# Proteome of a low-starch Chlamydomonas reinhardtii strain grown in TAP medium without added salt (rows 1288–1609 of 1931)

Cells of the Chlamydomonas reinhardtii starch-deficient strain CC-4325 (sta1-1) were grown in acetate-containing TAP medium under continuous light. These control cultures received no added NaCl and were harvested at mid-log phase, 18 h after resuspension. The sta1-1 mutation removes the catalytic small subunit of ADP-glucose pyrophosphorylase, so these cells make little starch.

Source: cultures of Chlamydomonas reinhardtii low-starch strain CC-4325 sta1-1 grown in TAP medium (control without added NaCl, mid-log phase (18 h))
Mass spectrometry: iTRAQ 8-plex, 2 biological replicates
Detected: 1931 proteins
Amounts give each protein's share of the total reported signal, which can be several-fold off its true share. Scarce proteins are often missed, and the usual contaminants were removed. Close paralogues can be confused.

SEC23A (COP-II coat subunit): 180 ppm; CHLREDRAFT_189179 (Protein ser/thr phosphatase): 180 ppm; PRPL13 (Plastid ribosomal protein L13): 180 ppm; CYN57 (Peptidyl-prolyl cis-trans isomerase, cyclophilin-type): 180 ppm; EIF2Bb (Eukaryotic initiation factor): 180 ppm; CHLREDRAFT_132881 (Predicted protein): 180 ppm; CHLREDRAFT_147934 (Predicted protein): 180 ppm; PYR7 (CTP synthase): 180 ppm; CHLREDRAFT_123392 (Predicted protein): 180 ppm; CHLREDRAFT_57332 (Predicted protein): 180 ppm; SRP54 (Subunit of the signal recognition particle): 180 ppm; CGLD8 (Uncharacterized protein): 180 ppm; CHLREDRAFT_205631 (UspA domain-containing protein): 180 ppm; PHC24 (Cell wall protein pherophorin-C24): 180 ppm; SPLH2 (DEAH-box nuclear pre-mRNA splicing factor): 180 ppm; CHLREDRAFT_184175 (Rieske-like [2Fe-2S] domain-containing protein): 180 ppm; FAP39 (Flagellar associated protein, calcium-transporting ATPase): 180 ppm.
MDAR1 (Monodehydroascorbate reductase): 180 ppm; CHLREDRAFT_146499 (Serine aminopeptidase S33 domain-containing protein): 180 ppm; FAS7 (Fasciclin-like protein): 180 ppm; CHLREDRAFT_186870 (Predicted protein): 180 ppm; CHLREDRAFT_160070 (Uncharacterized protein): 180 ppm; CHLREDRAFT_157361 (Selenoprotein F): 180 ppm; CHLREDRAFT_12379 (Presequence protease): 180 ppm; PRPL17 (Plastid ribosomal protein L17): 180 ppm; HPD1 (4-hydroxyphenylpyruvate dioxygenase): 180 ppm; CHLREDRAFT_186232 (Predicted protein): 180 ppm; FLA10 (Kinesin-like protein FLA10): 180 ppm; CHLREDRAFT_146505 (Predicted protein): 180 ppm; CHLREDRAFT_178567 (Predicted protein): 180 ppm; CHLREDRAFT_111290 (AD domain-containing protein): 170 ppm; LhcI-4 (Light-harvesting chlorophyll-a/b protein of photosystem I): 170 ppm; PSRP-6 (Plastid-specific ribosomal protein 6): 170 ppm; GTR26 (Dolichyl-diphosphooligosaccharide--protein glycosyltransferase 48 kDa subunit): 170 ppm.
CHLREDRAFT_192345 (Predicted protein): 170 ppm; COPZ2: 170 ppm; FAP269 (Flagellar associated protein): 170 ppm; CHLREDRAFT_184463 (Uncharacterized protein): 170 ppm; CHLREDRAFT_154727 (Predicted protein): 170 ppm; VSP4 (Hydroxyproline-rich glycoprotein VSP4): 170 ppm; RAE1 (mRNA export protein): 170 ppm; CHLREDRAFT_194241 (Uncharacterized protein): 170 ppm; CGL40 (Predicted protein): 170 ppm; CHLREDRAFT_58645 (Tryptophanyl-trna synthetase): 170 ppm; UGD2 (UDP-glucose 6-dehydrogenase): 170 ppm; CHLREDRAFT_138508 (procollagen-proline 4-dioxygenase): 170 ppm; CHLREDRAFT_96369 (Predicted protein): 170 ppm; CHLREDRAFT_118729 (5-methyl thioribose kinase-related protein): 170 ppm; CHLREDRAFT_144018 (Predicted protein): 170 ppm; CHLREDRAFT_182576 (Ring3 protein): 170 ppm; CHLREDRAFT_146945 (Glycerol-3-phosphate dehydrogenase): 170 ppm.
CYN26 (Peptidyl-prolyl cis-trans isomerase, cyclophilin-type): 170 ppm; CHLREDRAFT_140464 (SIN3 component of histone deacetylase complex): 170 ppm; CYN18-1 (Peptidyl-prolyl cis-trans isomerase): 170 ppm; CHLREDRAFT_144252 (Predicted protein): 170 ppm; WWP1 (WW domain protein): 170 ppm; CHLREDRAFT_173725 (Alpha-amylase-like protein): 170 ppm; CHLREDRAFT_191511 (NAD(P)-binding domain-containing protein): 170 ppm; ISA1 (Isoamylase, starch debranching enzyme): 170 ppm; CHLREDRAFT_133193 (Global transcription factor): 170 ppm; FAP265 (Flagellar associated protein): 170 ppm; CHLREDRAFT_183542 (Predicted protein): 170 ppm; CHLREDRAFT_131583 (Ser/thr protein kinase): 170 ppm; CHLREDRAFT_103881 (Predicted protein): 170 ppm; CHLREDRAFT_187219 (Serine/threonine protein phosphatase): 170 ppm; CHLREDRAFT_171120 (Predicted protein): 170 ppm; NUO8 (NADH:ubiquinone oxidoreductase subunit 8): 170 ppm; CHLREDRAFT_131073 (Uncharacterized protein): 170 ppm.
SAR1 (Sar-type small GTPase): 170 ppm; CHLREDRAFT_180714 (Predicted protein): 170 ppm; CGL71 (Uncharacterized protein): 160 ppm; CHLREDRAFT_173828 (Predicted protein): 160 ppm; CHLREDRAFT_185737 (Uncharacterized protein): 160 ppm; CHLREDRAFT_184434 (Uncharacterized protein): 160 ppm; CHLREDRAFT_186823 (Endoplasmic reticulum transmembrane protein): 160 ppm; SIR3 (Sulfite reductase): 160 ppm; SPL1 (SF3A1 splicing factor 3a, subunit 1): 160 ppm; SDC1 (Serine decarboxylase): 160 ppm; CHLREDRAFT_191344 (Hydroxyproline O-arabinosyltransferase-like domain-containing protein): 160 ppm; MAP1A (Methionine aminopeptidase): 160 ppm; DHC9 (Dynein heavy chain 9): 160 ppm; cpSRP43 (Chloroplast SRP43): 160 ppm; CHLREDRAFT_149272 (Predicted protein): 160 ppm; 182390p (Leucine zipper transcription factor-like protein 1): 160 ppm; STL1 (Protein kinase): 160 ppm.
CEP1 (Cysteine endopeptidase): 160 ppm; GPX5 (Glutathione peroxidase-like peroxiredoxin GPX5): 160 ppm; CHLREDRAFT_148918 (Predicted protein): 160 ppm; SRP19 (Subunit of the signal recognition particle): 160 ppm; CHLREDRAFT_138664 (Predicted protein): 160 ppm; CHLREDRAFT_122924 (Predicted protein): 160 ppm; CHLREDRAFT_188281 (Predicted protein): 160 ppm; CHLREDRAFT_184100 (Predicted protein): 160 ppm; CHLREDRAFT_130340 (Predicted protein): 160 ppm; CHLREDRAFT_121469 (N-acetylglutamate synthase): 160 ppm; BLD1 (Intraflagellar transport protein IFT52): 160 ppm; CHLREDRAFT_77351 (Predicted protein): 160 ppm; COG1 (Component of oligomeric golgi complex 1): 160 ppm; CHLREDRAFT_146324 (Predicted protein): 160 ppm; RPB2 (DNA-directed RNA polymerase subunit beta): 160 ppm; NIC7p (Quinolinate synthase, chloroplastic): 160 ppm; NDA5 (Putative type II NADH dehydrogenase): 160 ppm.
SEC12 (Regulator of COP-II vesicle coat): 160 ppm; CHLREDRAFT_152636 (Predicted protein): 160 ppm; CHLREDRAFT_182939 (Uncharacterized protein): 160 ppm; EZY10 (Adrenodoxin reductase): 160 ppm; CHLREDRAFT_116760 (Predicted protein): 160 ppm; SMP6A (U6 small ribonucleoprotein F): 160 ppm; CHLREDRAFT_193500 (Predicted protein): 160 ppm; CHLREDRAFT_112251 (Predicted protein): 160 ppm; CHLREDRAFT_132041 (NADH:flavin oxidoreductase/NADH oxidase N-terminal domain-containing protein): 160 ppm; POA2 (Proteasome subunit alpha type): 160 ppm; CHLREDRAFT_137045 (Predicted protein): 160 ppm; CHLREDRAFT_192686 (Phosphoglycerate mutase-related protein): 160 ppm; CHLREDRAFT_135128 (Predicted protein): 160 ppm; CCD1 (Carotenoid cleavage dioxygenase): 160 ppm; IFT43 (Intraflagellar transport protein 43): 160 ppm; rpoA (DNA-directed RNA polymerase subunit alpha): 160 ppm; CHLREDRAFT_194712 (Predicted protein): 160 ppm.
MRPL7/L12 (Mitochondrial ribosomal protein L7/L12): 160 ppm; SM (Putative sphingomylinase): 160 ppm; CHLREDRAFT_189879 (High mobility group protein): 160 ppm; CHLREDRAFT_157945 (Sulfotransferase): 160 ppm; CHLREDRAFT_188054 (Uncharacterized protein): 160 ppm; CHLREDRAFT_193378 (Predicted protein): 160 ppm; CHLREDRAFT_172018 (Uncharacterized protein): 150 ppm; EFG5 (Elongation factor EF-Tu-like protein): 150 ppm; CHLREDRAFT_190063 (Uncharacterized protein): 150 ppm; METC (Cystathionine beta-lyase): 150 ppm; MNP2 (ATP-binding protein, MRP/NBP35 family): 150 ppm; CHLREDRAFT_79831 (Predicted protein): 150 ppm; CHLREDRAFT_99858 (Predicted protein): 150 ppm; CHLREDRAFT_192803 (Predicted protein): 150 ppm; VAMP71 (R-SNARE protein, VAMP72-family): 150 ppm; GSHR2 (Glutathione reductase): 150 ppm; PRPL35 (50S ribosomal protein L35): 150 ppm.
CHLREDRAFT_117641 (Predicted protein): 150 ppm; IPB1 (Importin beta): 150 ppm; CHLREDRAFT_121621 (Biquitin carboxyl-terminal hydrolase): 150 ppm; CHLREDRAFT_192990 (Non-canonical E2 ubiquitin-conjugating enzyme C-terminal domain-containing protein): 150 ppm; MCM2 (DNA helicase): 150 ppm; cox3 (Cytochrome c oxidase subunit 3): 150 ppm; CHLREDRAFT_170056 (Predicted protein): 150 ppm; OASTL3 (Cysteine synthase): 150 ppm; CHLREDRAFT_132988 (Hypoxanthine-guanine phosphoribosyltransferase): 150 ppm; TPR2 (Predicted protein): 150 ppm; FAP212 (Flagella associated protein): 150 ppm; ATPvH (Vacuolar ATP synthase subunit H): 150 ppm; BHSD1 (Steroid dehydrogenase): 150 ppm; CGL76 (Uncharacterized protein): 150 ppm; TOP1 (DNA topoisomerase I): 150 ppm; CCR4 (Not-complex component): 150 ppm; chlB (Light-independent protochlorophyllide reductase subunit B): 150 ppm.
CHLREDRAFT_102299 (Flavodoxin-like protein): 150 ppm; CHLREDRAFT_105806 (RNA binding protein): 150 ppm; RMT1 (Rubisco large subunit N-methyltransferase): 150 ppm; PDAT1 (Phospholipid:diacylglycerol transferase): 150 ppm; SRRA1 (Alpha subunit of the SRP receptor): 150 ppm; CHLRE_10g456050v5 (NAD(P)H dehydrogenase (quinone)): 150 ppm; CHLREDRAFT_153062 (Cysteinyl-tRNA synthetase): 150 ppm; FKB17-1 (Peptidyl-prolyl cis-trans isomerase): 150 ppm; CHLREDRAFT_183898 (Ribosome production factor 2 homolog): 150 ppm; CHLREDRAFT_40101 (Predicted protein): 150 ppm; CHLREDRAFT_138087 (Carboxypeptidase): 150 ppm; CHLREDRAFT_146549 (Global transcription factor): 150 ppm; CHLREDRAFT_196796 (Chloroplast Flu-like protein short form): 150 ppm; NUOP1 (Mitochondrial NADH:ubiquinone oxidoreductase 10 kDa subunit): 150 ppm; RABH1 (Small rab-related GTPase): 150 ppm; CHLREDRAFT_102428 (Uncharacterized protein): 140 ppm; CHLREDRAFT_176530 (Glycine rich protein): 140 ppm.
CHLREDRAFT_190392 (Predicted protein): 140 ppm; PRP39 (Nuclear pre-mRNA splicing factor and U1 snRNP component): 140 ppm; CHLREDRAFT_173799 (Predicted protein): 140 ppm; CGL74 (Predicted protein): 140 ppm; RDP3 (Arsenate reductase): 140 ppm; CHLREDRAFT_144069 (Predicted protein): 140 ppm; CHLREDRAFT_142102 (Predicted protein): 140 ppm; SLT3 (Probable sodium/sulfate cotransporter 3): 140 ppm; CPLD16 (RNA methyl transferase-related protein): 140 ppm; CGL1 (Predicted protein): 140 ppm; FTSH3 (Membrane AAA-metalloprotease): 140 ppm; CHLREDRAFT_127079 (Thylakoid membrane protein): 140 ppm; CHLREDRAFT_170883 (Predicted protein): 140 ppm; CHLREDRAFT_153630 (Predicted protein): 140 ppm; TOM5 (Translocase of mitochondrial membrane): 140 ppm; CHLREDRAFT_172117 (PROP1-like PPR domain-containing protein): 140 ppm; SHKD1 (Dehydroquinate dehydratase): 140 ppm.
TRM4 (tRNA-(M5C) methyltransferase): 140 ppm; CHLREDRAFT_158367 (Predicted protein): 140 ppm; CHLREDRAFT_193435 (Predicted protein): 140 ppm; CHLREDRAFT_602 (Predicted protein): 140 ppm; NHP2 (Nucleolar protein, small subunit of H/ACA snoRNPs): 140 ppm; A8J0U6 (Predicted protein): 140 ppm; CHLREDRAFT_95535 (Predicted protein): 140 ppm; UROD3 (Uroporphyrinogen decarboxylase): 140 ppm; DAL1 (Allantoinase): 140 ppm; CHLREDRAFT_97201 (Flagellar/basal body protein, PACRG-like protein): 140 ppm; HIS5 (Histidinol phosphate aminotransferase): 140 ppm; CHLREDRAFT_151357 (Predicted protein): 140 ppm; PSBP3 (OEE2-like protein of thylakoid lumen): 140 ppm; CHLREDRAFT_189576 (Predicted protein): 140 ppm; OTC1 (Ornithine carbamoyltransferase): 140 ppm; CHLREDRAFT_193468 (Uncharacterized protein): 140 ppm; FIP37 (Target of FKB12/rapamycin complex): 140 ppm.
CHLREDRAFT_195946 (Nickel chaperone for hydrogenase or urease): 140 ppm; CHLREDRAFT_195970 (Hypothetical WD40 domain protein): 140 ppm; CHLREDRAFT_206073 (Predicted protein): 140 ppm; CHLREDRAFT_119793 (Predicted protein): 140 ppm; PP2C6 (Protein phosphatase type 2C): 140 ppm; DNJ13 (DnaJ-like protein): 140 ppm; CHLREDRAFT_129070 (Uncharacterized protein): 140 ppm; CHLREDRAFT_191584 (Amidohydrolase-related domain-containing protein): 140 ppm; RPL44 (Large ribosomal subunit protein eL42): 140 ppm; CHLREDRAFT_186587 (Uncharacterized protein): 140 ppm; CHLREDRAFT_179839 (Predicted protein): 130 ppm; CHLREDRAFT_129649 (Predicted protein): 130 ppm; SOUL2 (SOUL heme-binding protein): 130 ppm; FAP260 (Flagellar associated membrane protein): 130 ppm; CHLREDRAFT_189395 (Predicted protein): 130 ppm; CHLREDRAFT_189765 (Predicted protein): 130 ppm; CHLREDRAFT_180184 (Predicted protein): 130 ppm.
CBR1 (NADH-cytochrome b5 reductase): 130 ppm; CHLREDRAFT_146649 (Proline oxidase): 130 ppm; FAP12 (Flagellar associated protein): 130 ppm; CLPB4 (ClpB chaperone, Hsp100 family): 130 ppm; CHLREDRAFT_123204 (Nuclear pre-mRNA splicing factor, component of splicing factor 3b): 130 ppm; CHLREDRAFT_118118 (Predicted protein): 130 ppm; CHLREDRAFT_106327 (Isoleucyl-tRNA synthetase): 130 ppm; CHLREDRAFT_186741 (Uncharacterized protein): 130 ppm; PRP28 (Pre-mRNA-splicing ATP-dependent RNA helicase): 130 ppm; ISA2 (Isoamylase-type starch debranching enzyme): 130 ppm; DXR1 (1-deoxy-D-xylulose 5-phosphate reductoisomerase): 130 ppm; SSNA1 (Microtubule nucleation factor SSNA1): 130 ppm; CAT2 (Catalase/peroxidase): 130 ppm; CHLREDRAFT_175308 (Predicted protein): 130 ppm; CHLREDRAFT_149690 (Glycinamide ribonucleotide synthetase): 130 ppm; MOT38 (Predicted protein): 130 ppm; CHLREDRAFT_191556 (Predicted protein): 130 ppm.
UOX (Uricase): 130 ppm; CHLREDRAFT_159651 (Predicted protein): 130 ppm; VPS53 (Subunit of GARP complex): 130 ppm; APG8 (Autophagy-related protein): 130 ppm; CHLREDRAFT_205649 (Thylakoid lumen protein): 130 ppm; CHLREDRAFT_193055 (Predicted protein): 130 ppm; CHLREDRAFT_176449 (Predicted protein): 130 ppm; HIS4 (Bifunctional phosphoribosyl-AMP cyclohydrolase/phosphoribosyl-ATP pyrophosphatase): 130 ppm; CHLREDRAFT_157919 (Predicted protein): 130 ppm; EGY1 (Membrane associated metalloprotease): 130 ppm; UBCX (Ubiquitin-conjugating enzyme E2): 130 ppm; CHLREDRAFT_111274 (Ribosome biogenesis protein BOP1 homolog): 130 ppm; CHLREDRAFT_190692 (Predicted protein): 130 ppm; CHLREDRAFT_116096 (Cytokinin riboside 5-monophosphate phosphoribohydrolase): 130 ppm; SEC61B (Protein transport protein Sec61 subunit beta): 130 ppm; DRP3 (Dynamin-related GTPase): 130 ppm; TOG1 (Microtubule associated protein): 130 ppm.
IDH1 (Isocitrate dehydrogenase, NAD-dependent): 130 ppm; PRFA1 (Peptide chain release factor): 130 ppm; CHLREDRAFT_194163 (Predicted protein): 130 ppm; CHLREDRAFT_128764 (Predicted protein): 130 ppm; CHLREDRAFT_189858 (Predicted protein): 130 ppm; RPL31 (Large ribosomal subunit protein eL31): 130 ppm; CHLREDRAFT_101226 (Predicted protein): 130 ppm; CHLREDRAFT_190403 (Mitochondrial cardiolipin hydrolase): 130 ppm; OTA1 (Ornithine transaminase): 120 ppm; CHLREDRAFT_206257 (DUF7880 domain-containing protein): 120 ppm; CHLREDRAFT_195666 (EMP/nonaspanin domain family protein): 120 ppm; CHLREDRAFT_190337 (Hydroxyproline O-arabinosyltransferase-like domain-containing protein): 120 ppm; CHLREDRAFT_189175 (Metacaspase type II): 120 ppm; CHLREDRAFT_190219 (Predicted protein): 120 ppm; ANK21 (Predicted protein): 120 ppm; FTSHi1 (FtsH-like AAA+ protein): 120 ppm; CHLREDRAFT_139672 (Predicted protein): 120 ppm.
PIK1 (Phosphatidylinositol 4-kinase): 120 ppm; CHLREDRAFT_109250 (Predicted protein): 120 ppm; CDSP32 (Plastidic thioredoxin-like protein): 120 ppm; CHLREDRAFT_48734 (Predicted protein): 120 ppm; CFAP45 (Cilia- and flagella-associated protein 45): 120 ppm; PFD1 (Prefoldin subunit 3): 120 ppm; TLP1 (Tubby-like protein): 120 ppm; CHLREDRAFT_187738 (Uncharacterized protein): 120 ppm; CHLREDRAFT_154336 (Predicted protein): 120 ppm; CHLREDRAFT_106184 (Predicted protein): 120 ppm; CHLREDRAFT_193562 (Serine/threonine-protein phosphatase): 120 ppm; FAP272 (Flagellar associated protein, calmodulin-like protein): 120 ppm; NUOB4 (Mitochondrial NADH:ubiquinone oxidoreductase 13 kDa subunit): 120 ppm; DEG1A (DegP-type protease): 120 ppm; MSRA3 (Peptide methionine sulfoxide reductase): 120 ppm; NUO17 (Mitochondrial NADH:ubiquinone oxidoreductase 17 kDa subunit): 120 ppm; CHLREDRAFT_56993 (Peptidase subunit of mitochondrial ATP-dependent protease hslUV): 120 ppm.
MSCP1 (Mitochondrial substrate carrier protein): 120 ppm; CHLREDRAFT_186592 (Uncharacterized protein): 120 ppm; CHLREDRAFT_183944 (Uncharacterized protein): 120 ppm; CHLREDRAFT_126079 (Predicted protein): 120 ppm; IFT140 (Intraflagellar transport particle protein 140): 120 ppm; CHLREDRAFT_194882 (Uncharacterized protein): 120 ppm; CHLREDRAFT_115185 (Predicted protein): 120 ppm; VPS2B (Subunit of the ESCRT-III complex): 120 ppm; TRZ4 (RNase Z-like protein): 120 ppm; CGL21 (Predicted protein): 120 ppm; CHLREDRAFT_79422 (Predicted protein): 120 ppm; ACLA1 (ATP citrate lyase, subunit A): 120 ppm; CHLREDRAFT_186850 (Plastidic phosphate translocator-like protein): 120 ppm; RABF1 (Small rab-related GTPase): 120 ppm; CHLREDRAFT_146100 (Predicted protein): 120 ppm; CHLREDRAFT_152242 (Oxysterol binding protein): 120 ppm; CHLREDRAFT_122660 (Predicted protein): 120 ppm.
CHLREDRAFT_103256 (Predicted protein): 120 ppm; FDX6 (Apoferredoxin): 110 ppm; CYN71 (Peptidyl-prolyl cis-trans isomerase, cyclophilin-type): 110 ppm; CHLREDRAFT_152928 (Flagellar protein): 110 ppm; CHLREDRAFT_166640 (Predicted protein): 110 ppm; 182392m (182392m): 110 ppm; CPL4 (Putative uncharacterized protein CPL4): 110 ppm; rpoC1A (DNA-directed RNA polymerase subunit beta' N-terminal section): 110 ppm; CHLREDRAFT_76641 (DUF2470 domain-containing protein): 110 ppm; CYB5_1 (Cytochrome b5 protein): 110 ppm; CHLREDRAFT_190879 (Predicted protein): 110 ppm; CHLREDRAFT_111372 (PfkB-type carbohydrate kinase): 110 ppm; FAP208 (Flagella associated protein): 110 ppm; POC7 (Centriole proteome protein): 110 ppm; CHLREDRAFT_192669 (Paf1 complex component): 110 ppm; GAT1 (Glutamyl-tRNA(Gln) amidotransferase subunit A, chloroplastic/mitochondrial): 110 ppm.